# Plasma lysophospholipids in high-fat-fed male C57BL/6J mice given a fermented Cudrania, Lonicera and soybean mixture

Male C57BL/6J mice on a 60 kcal% fat diet received either a fermented mixture of Cudrania tricuspidata, Lonicera caerulea and soybean (2 g/kg/day) or saline by daily oral gavage for six weeks. The mixture was fermented for 60 hours, which converts many flavonoid and isoflavone glycosides into their aglycones, such as genistein, daidzein, quercetin and luteolin. Plasma lysophospholipids were measured by reversed-phase UPLC-QTOF mass spectrometry.

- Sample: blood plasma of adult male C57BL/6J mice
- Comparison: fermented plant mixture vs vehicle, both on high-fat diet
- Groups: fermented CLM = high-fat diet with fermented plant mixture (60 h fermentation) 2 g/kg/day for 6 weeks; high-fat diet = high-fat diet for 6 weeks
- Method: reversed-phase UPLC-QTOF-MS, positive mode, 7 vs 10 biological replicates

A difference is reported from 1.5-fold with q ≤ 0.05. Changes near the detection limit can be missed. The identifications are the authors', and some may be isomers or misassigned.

Of 12 compounds tested, none was higher and 1 lower in “fermented CLM” than in “high-fat diet”.

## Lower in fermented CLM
LPC 20:3: 1.9×, 7/7 agree.

LPC 20:3 (dihomo-gamma-linolenic acid) falls with the fermented mixture to about the same extent as with the unfermented one. This change therefore does not separate the two preparations.